# Rattus norvegicus Polyisoprenoid diphosphate/phosphate phosphohydrolase PLPP6 (Plpp6)

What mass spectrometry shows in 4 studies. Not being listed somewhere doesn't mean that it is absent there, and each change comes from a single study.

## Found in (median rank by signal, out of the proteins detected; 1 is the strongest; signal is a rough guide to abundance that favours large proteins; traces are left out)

- INS-1E cells  #2900 of 10000 (1 study)
- cultured neuronal cells  #4100 of 6300 (1 study)
- heart  #4400 of 6700 (1 study)

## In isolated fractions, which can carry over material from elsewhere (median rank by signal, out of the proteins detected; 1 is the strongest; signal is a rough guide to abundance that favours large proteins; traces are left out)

- INS-1E cells, membranes  #1700 of 9300 (1 study)

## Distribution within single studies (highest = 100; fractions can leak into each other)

- fractions of INS-1E cells: membranes 100, whole 49, nucleus 27

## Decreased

- membrane-enriched fraction of rat L6 myoblast cell line differentiated into myotubes | 7-day myotubes vs undifferentiated myoblasts | 1.5x (n=3)

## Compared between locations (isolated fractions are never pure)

- Rattus norvegicus INS-1E cells | membrane fraction vs total lysate | 1.6x higher (n=3)
- Rattus norvegicus INS-1E cells | nucleus vs total lysate | 1.9x lower (n=3)